# Gallus gallus RCJMB04_20o8, RRM domain-containing protein

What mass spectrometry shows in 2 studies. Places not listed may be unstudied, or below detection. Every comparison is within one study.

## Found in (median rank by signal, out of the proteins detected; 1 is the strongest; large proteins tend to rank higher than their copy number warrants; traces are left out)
- chondrogenic micromass culture [rank 870 of 5900 (1 study)]

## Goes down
- day 15 vs day 1 of chondrogenic culture — chondrogenic micromass cultures from chicken embryonic limb bud chondroprogenitor cells — 5.3-fold (n=3)
- day 6 vs day 1 of chondrogenic culture — chondrogenic micromass cultures from chicken embryonic limb bud chondroprogenitor cells — 3.8-fold (n=3)

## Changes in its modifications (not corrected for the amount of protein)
- S407 phosphorylation (Q5ZJ42): 4 h incubation at 37.8 °C vs diapause — chicken embryos (blastoderm) — 1.5-fold higher (n=3)